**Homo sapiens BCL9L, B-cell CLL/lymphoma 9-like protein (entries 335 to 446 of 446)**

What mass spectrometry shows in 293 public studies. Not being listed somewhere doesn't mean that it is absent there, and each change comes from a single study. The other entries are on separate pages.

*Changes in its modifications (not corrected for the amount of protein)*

- S21 phosphorylation (Q86UU0): 8 days vs 0 min of differentiation — human pluripotent stem cells differentiating into cerebral organoids — 2x lower (n=4)
- S25 phosphorylation (Q86UU0): MRTX1257 (24 h) vs DMSO — human NCI-H358 lung cancer cells — 1.5x lower (n=4)
- S25 phosphorylation (Q86UU0): 10% serum (10 min) vs untreated — human HepG2 cells — 4.2x lower (n=4)
- S25 phosphorylation (Q86UU0): cisplatin for 24 h vs untreated, V5 control cells — human OVCAR5 ovarian cancer cells — 1.7x higher (n=4)
- S25 phosphorylation (Q86UU0): cisplatin for 24 h vs untreated, V5-CT45 cells — human OVCAR5 ovarian cancer cells — 2.1x higher (n=4)
- S25 phosphorylation (Q86UU0): vvDD-IL2 vaccinia virus infection vs mock — human PANC-1 pancreatic carcinoma cells — 1.3x lower (n=4)
- S25 phosphorylation (Q86UU0): 2 µM rosiglitazone vs solvent control — differentiated human SGBS adipocytes at day 12 — 2.1x higher (n=4)
- S25 phosphorylation (Q86UU0): differentiated adipocytes (solvent) vs preadipocytes — differentiated human SGBS adipocytes at day 12 vs human SGBS preadipocytes — 2x lower (n=4)
- S25 phosphorylation (Q86UU0): SCF (8 min) vs untreated — human skin-derived mast cells cultured from skin — 1.9x higher (n=3)
- S25 phosphorylation (Q86UU0): SCF (30 min) vs untreated — human skin-derived mast cells cultured from skin — 1.9x higher (n=3)
- S25 phosphorylation (Q86UU0): SCF (8 min) vs untreated — human skin-derived mast cells cultured from foreskin tissue — 1.9x higher (n=3)
- S25 phosphorylation (Q86UU0): SCF (30 min) vs untreated — human skin-derived mast cells cultured from foreskin tissue — 1.9x higher (n=3)
- S25 phosphorylation (Q86UU0): ETC-159 (56 h) vs vehicle — orthotopic xenograft tumours of human HPAF-II pancreatic cancer cells in NSG mice — 1.5x higher (n=5)
- S705 phosphorylation (Q86UU0): 10% serum (10 min) vs untreated — human BT-474 cells — 4.1x lower (n=4)
- S705 phosphorylation (Q86UU0): 10% serum (10 min) vs untreated — human DLD-1 cells — 2.6x lower (n=4)
- S750 phosphorylation (Q86UU0): hypoxia and glucose deprivation vs normoxia and glucose-replete — human 5637 bladder cancer cells — 2.2x lower (n=3)
- S750 phosphorylation (Q86UU0): FGF4 (1 h) vs untreated — human MCF-7 breast cancer cells — 2x lower (n=3)
- S750 phosphorylation (Q86UU0): DYRK1B-SFB overexpression (doxycycline, 36 h) vs DYRK1B control line — human RPE1 epithelial cells — 1.5x higher (n=2)
- S750 phosphorylation (Q86UU0): 4 days vs 0 min of differentiation — human pluripotent stem cells differentiating into cerebral organoids — 1.6x lower (n=4)
- S750 phosphorylation (Q86UU0): 8 days vs 0 min of differentiation — human pluripotent stem cells differentiating into cerebral organoids — 1.7x lower (n=4)
- S813 phosphorylation (Q86UU0): DYRK1B-SFB overexpression (doxycycline, 36 h) vs DYRK1B control line — human RPE1 epithelial cells — 2x lower (n=2)
- S88 phosphorylation (Q86UU0): hypoxia and glucose deprivation vs normoxia and glucose-replete — human 5637 bladder cancer cells — 3x lower (n=3)
- S88 phosphorylation (Q86UU0): vvDD-IL2 vaccinia virus infection vs mock — human PANC-1 pancreatic carcinoma cells — 1.5x lower (n=4)
- S88 phosphorylation (Q86UU0): USP7 inhibitor (4 h) vs untreated — human retinal pigment epithelial cells — 1.3x lower (n=2)
- S88 phosphorylation (Q86UU0): DYRK1B-SFB overexpression (doxycycline, 36 h) vs DYRK1B control line — human RPE1 epithelial cells — 2x lower (n=2)
- S88 phosphorylation (Q86UU0): DYRK1A(WT)-SFB overexpression vs parental — human RPE-1 retinal pigment epithelial cells — 1.9x lower (n=4)
- S88 phosphorylation (Q86UU0): kinase-dead DYRK1A(K188R)-SFB vs wild-type DYRK1A-SFB overexpression — human RPE-1 retinal pigment epithelial cells — 2.2x higher (n=4)
- S88 phosphorylation (Q86UU0): 4 days vs 0 min of differentiation — human pluripotent stem cells differentiating into cerebral organoids — 1.5x lower (n=4)
- S88 phosphorylation (Q86UU0): 8 days vs 0 min of differentiation — human pluripotent stem cells differentiating into cerebral organoids — 1.6x lower (n=4)
- S90 phosphorylation (Q86UU0): DYRK1B-SFB overexpression (doxycycline, 36 h) vs DYRK1B control line — human RPE1 epithelial cells — 1.5x lower (n=2)
- S915 phosphorylation (Q86UU0): HBSS starvation (1 h) vs fed DMEM — human A549 cells — 2x higher (n=6)
- S915 phosphorylation (Q86UU0): 10% serum (10 min) vs untreated — human cardiac myocytes (HCM) in culture — 1.7x higher (n=4)
- S915 phosphorylation (Q86UU0): 10% serum (10 min) vs untreated — human DLD-1 cells — 3.8x higher (n=4)
- S915 phosphorylation (Q86UU0): 10% serum (10 min) vs untreated — human HaCaT cells — 5.3x higher (n=4)
- S915 phosphorylation (Q86UU0): Salmonella infection (30 min) vs uninfected — human HCT116 cells — 2.3x higher (n=3)
- S915 phosphorylation (Q86UU0): glucagon vs vehicle — human hepatocellular carcinoma cells, phosphopeptide-enriched — 23x higher (n=4)
- S915 phosphorylation (Q86UU0): 10% serum (10 min) vs untreated — human MIA PaCa-2 cells — 2.1x higher (n=4)
- S915 phosphorylation (Q86UU0): 10% serum (10 min) vs untreated — human ML-1 cells — 2.7x higher (n=4)
- S926 phosphorylation (Q86UU0): 10% serum (10 min) vs untreated — human BT-474 cells — 1.6x lower (n=4)
- S926 phosphorylation (Q86UU0): 10% serum (10 min) vs untreated — human cardiac myocytes (HCM) in culture — 4.6x lower (n=4)
- S926 phosphorylation (Q86UU0): 10% serum (10 min) vs untreated — human DLD-1 cells — 1.6x lower (n=4)
- S926 phosphorylation (Q86UU0): 10% serum (10 min) vs untreated — human HaCaT cells — 1.5x lower (n=4)
- S926 phosphorylation (Q86UU0): 10% serum (10 min) vs untreated — human ML-1 cells — 1.9x lower (n=4)
- S926 phosphorylation (Q86UU0): cisplatin for 24 h vs untreated, V5-CT45 cells — human OVCAR5 ovarian cancer cells — 2.2x higher (n=4)
- S926 phosphorylation (Q86UU0): vvDD-IL2 vaccinia virus infection vs mock — human PANC-1 pancreatic carcinoma cells — 2x lower (n=4)
- S934 phosphorylation (Q86UU0): hypoxia and glucose deprivation vs normoxia and glucose-replete — human 5637 bladder cancer cells — 4.2x lower (n=3)
- S934 phosphorylation (Q86UU0): 10% serum (10 min) vs untreated — human cardiac myocytes (HCM) in culture — 160x lower (n=4)
- S934 phosphorylation (Q86UU0): 10% serum (10 min) vs untreated — human HaCaT cells — 2x higher (n=4)
- S942 phosphorylation (Q86UU0): CT45 siRNA vs control siRNA, carboplatin — human 59M ovarian cancer cells — 2.8x lower (n=4)
- S942 phosphorylation (Q86UU0): 10% serum (10 min) vs untreated — human cardiac myocytes (HCM) in culture — 160x lower (n=4)
- S942 phosphorylation (Q86UU0): monkeypox virus infection (24 h) vs mock — human foreskin fibroblast HFF-1 cells — 2.4x lower (n=5)
- S942 phosphorylation (Q86UU0): 10% serum (10 min) vs untreated — human ML-1 cells — 44x lower (n=4)
- S942 phosphorylation (Q86UU0): cisplatin for 24 h vs untreated, V5 control cells — human OVCAR5 ovarian cancer cells — 2.8x higher (n=4)
- S942 phosphorylation (Q86UU0): cisplatin for 24 h vs untreated, V5-CT45 cells — human OVCAR5 ovarian cancer cells — 3.6x higher (n=4)
- S947 phosphorylation (Q86UU0): hypoxia and glucose deprivation vs normoxia and glucose-replete — human 5637 bladder cancer cells — 2.7x lower (n=3)
- S947 phosphorylation (Q86UU0): SARS-CoV-2 infection (24 h) vs mock — human A549-ACE2 cells — 4x higher (n=3)
- S954 phosphorylation (Q86UU0): 10% serum (10 min) vs untreated — human cardiac myocytes (HCM) in culture — 2.3x lower (n=4)
- S954 phosphorylation (Q86UU0): monkeypox virus infection (24 h) vs mock — human foreskin fibroblast HFF-1 cells — 1.7x lower (n=5)
- S954 phosphorylation (Q86UU0): 10% serum (10 min) vs untreated — human ML-1 cells — 1.8x lower (n=4)
- S954 phosphorylation (Q86UU0): vvDD-IL2 vaccinia virus infection vs mock — human PANC-1 pancreatic carcinoma cells — 1.4x lower (n=4)
- S954 phosphorylation (Q86UU0): ETC-159 (56 h) vs vehicle — orthotopic xenograft tumours of human HPAF-II pancreatic cancer cells in NSG mice — 2x higher (n=5)
- S959 phosphorylation (Q86UU0): cisplatin for 24 h vs untreated, V5 control cells — human OVCAR5 ovarian cancer cells — 2.5x higher (n=4)
- S959 phosphorylation (Q86UU0): cisplatin for 24 h vs untreated, V5-CT45 cells — human OVCAR5 ovarian cancer cells — 4.3x higher (n=4)
- S975 phosphorylation (Q86UU0): SARS-CoV-2 infection (24 h) vs mock — human A549-ACE2 cells — 3.2x higher (n=3)
- S975 phosphorylation (Q86UU0): 10% serum (10 min) vs untreated — human BT-474 cells — 1.5x higher (n=4)
- S975 phosphorylation (Q86UU0): 10% serum (10 min) vs untreated — human DLD-1 cells — 2x higher (n=4)
- S975 phosphorylation (Q86UU0): cisplatin for 24 h vs untreated, V5-CT45 cells — human OVCAR5 ovarian cancer cells — 1.8x higher (n=4)
- S975 phosphorylation (Q86UU0): vvDD-IL2 vaccinia virus infection vs mock — human PANC-1 pancreatic carcinoma cells — 1.6x lower (n=4)
- S987 phosphorylation (Q86UU0): 10% serum (10 min) vs untreated — human BT-474 cells — 1.7x lower (n=4)
- S987 phosphorylation (Q86UU0): 10% serum (10 min) vs untreated — human DLD-1 cells — 2.4x lower (n=4)
- S987 phosphorylation (Q86UU0): monkeypox virus infection (12 h) vs mock — human foreskin fibroblast HFF-1 cells — 2.4x lower (n=5)
- S987 phosphorylation (Q86UU0): FGF4 (1 h) vs untreated — human MCF-7 breast cancer cells — 3.5x lower (n=3)
- S987 phosphorylation (Q86UU0): MRTX1257 (24 h) vs DMSO — human MIA PaCa-2 pancreatic cancer cells — 1.6x lower (n=4)
- S987 phosphorylation (Q86UU0): cisplatin for 24 h vs untreated, V5-CT45 cells — human OVCAR5 ovarian cancer cells — 26x higher (n=4)
- S987 phosphorylation (Q86UU0): vvDD-IL2 vaccinia virus infection vs mock — human PANC-1 pancreatic carcinoma cells — 1.3x lower (n=4)
- S987 phosphorylation (Q86UU0): USP7 inhibitor (4 h) vs untreated — human retinal pigment epithelial cells — 1.4x lower (n=2)
- S987 phosphorylation (Q86UU0): okadaic acid vs untreated — human retinal pigment epithelial cells — 1.5x lower (n=3)
- S991 phosphorylation (Q86UU0): hypoxia and glucose deprivation vs normoxia and glucose-replete — human 5637 bladder cancer cells — quantified only in 5637 normoxia (n=3)
- S991 phosphorylation (Q86UU0): 10% serum (10 min) vs untreated — human BT-474 cells — 1.7x lower (n=4)
- S991 phosphorylation (Q86UU0): MRTX1257 (24 h) vs DMSO — human NCI-H358 lung cancer cells — 2.1x lower (n=4)
- S991 phosphorylation (Q86UU0): Salmonella infection (30 min) vs uninfected — human HCT116 cells — 2.1x lower (n=3)
- S991 phosphorylation (Q86UU0): monkeypox virus infection (12 h) vs mock — human foreskin fibroblast HFF-1 cells — 2.3x lower (n=5)
- S991 phosphorylation (Q86UU0): cisplatin for 24 h vs untreated, V5 control cells — human OVCAR5 ovarian cancer cells — 7.7x higher (n=4)
- S991 phosphorylation (Q86UU0): vvDD-IL2 vaccinia virus infection vs mock — human PANC-1 pancreatic carcinoma cells — 1.3x lower (n=4)
- S991 phosphorylation (Q86UU0): 1 day vs 0 min of differentiation — human pluripotent stem cells differentiating into cerebral organoids — 1.4x lower (n=4)
- S991 phosphorylation (Q86UU0): 4 days vs 0 min of differentiation — human pluripotent stem cells differentiating into cerebral organoids — 1.9x lower (n=4)
- S991 phosphorylation (Q86UU0): 8 days vs 0 min of differentiation — human pluripotent stem cells differentiating into cerebral organoids — 1.9x lower (n=4)
- S997 phosphorylation (Q86UU0): RICTOR shRNA vs scrambled shRNA, both not irradiated — human ACHN kidney cancer cells with RICTOR shRNA vs human ACHN kidney cancer cells with scrambled shRNA — 4.2x lower (n=4)
- T129 phosphorylation (Q86UU0): MRTX1257 (24 h) vs DMSO — human NCI-H358 lung cancer cells — 1.5x higher (n=4)
- T129 phosphorylation (Q86UU0): DYRK1A(WT)-SFB overexpression vs parental — human RPE-1 retinal pigment epithelial cells — 1.7x lower (n=4)
- T129 phosphorylation (Q86UU0): kinase-dead DYRK1A(K188R)-SFB vs wild-type DYRK1A-SFB overexpression — human RPE-1 retinal pigment epithelial cells — 1.7x higher (n=4)
- T129 phosphorylation (Q86UU0): 4 days vs 0 min of differentiation — human pluripotent stem cells differentiating into cerebral organoids — 1.6x lower (n=4)
- T129 phosphorylation (Q86UU0): 8 days vs 0 min of differentiation — human pluripotent stem cells differentiating into cerebral organoids — 1.6x lower (n=4)
- T129 phosphorylation (Q86UU0): LB-100 (4 µM, 12 h) vs untreated — human SW-480 colorectal adenocarcinoma cells — 2.3x higher (n=4)
- T936 phosphorylation (Q86UU0): hypoxia and glucose deprivation vs normoxia and glucose-replete — human 5637 bladder cancer cells — 3.7x lower (n=3)
- T936 phosphorylation (Q86UU0): SARS-CoV-2 infection (24 h) vs mock — human A549-ACE2 cells — 2.9x higher (n=3)
- T936 phosphorylation (Q86UU0): 10% serum (10 min) vs untreated — human HaCaT cells — 94x lower (n=4)
- T936 phosphorylation (Q86UU0): cisplatin for 24 h vs untreated, V5 control cells — human OVCAR5 ovarian cancer cells — 3.9x higher (n=4)
- T957 phosphorylation (Q86UU0): hypoxia and glucose deprivation vs normoxia and glucose-replete — human 5637 bladder cancer cells — 3.4x lower (n=3)
- T957 phosphorylation (Q86UU0): 10% serum (10 min) vs untreated — human BT-474 cells — 2.8x higher (n=4)
- T957 phosphorylation (Q86UU0): 10% serum (10 min) vs untreated — human cardiac myocytes (HCM) in culture — 1.8x higher (n=4)
- T957 phosphorylation (Q86UU0): 10% serum (10 min) vs untreated — human DLD-1 cells — 3.2x higher (n=4)
- T957 phosphorylation (Q86UU0): cisplatin for 24 h vs untreated, V5 control cells — human OVCAR5 ovarian cancer cells — 1.6x higher (n=4)
- T957 phosphorylation (Q86UU0): cisplatin for 24 h vs untreated, V5-CT45 cells — human OVCAR5 ovarian cancer cells — 2.3x higher (n=4)
- T957 phosphorylation (Q86UU0): copanlisib plus subasumstat (24 h) vs vehicle control (24 h) — human pancreatic ductal adenocarcinoma cells — 1.5x higher (n=3)
- T957 phosphorylation (Q86UU0): SCF (8 min) vs untreated — human skin-derived mast cells cultured from skin — 2x higher (n=3)
- T957 phosphorylation (Q86UU0): SCF (30 min) vs untreated — human skin-derived mast cells cultured from skin — 2.4x higher (n=3)
- T957 phosphorylation (Q86UU0): SCF (8 min) vs untreated — human skin-derived mast cells cultured from foreskin tissue — 2x higher (n=3)
- T957 phosphorylation (Q86UU0): SCF (30 min) vs untreated — human skin-derived mast cells cultured from foreskin tissue — 2.4x higher (n=3)
- T957 phosphorylation (Q86UU0): ETC-159 (56 h) vs vehicle — orthotopic xenograft tumours of human HPAF-II pancreatic cancer cells in NSG mice — 2.2x higher (n=5)
- T989 phosphorylation (Q86UU0): 10% serum (10 min) vs untreated — human DLD-1 cells — 2.4x lower (n=4)
- T989 phosphorylation (Q86UU0): FGF4 (1 h) vs untreated — human MCF-7 breast cancer cells — 3x lower (n=3)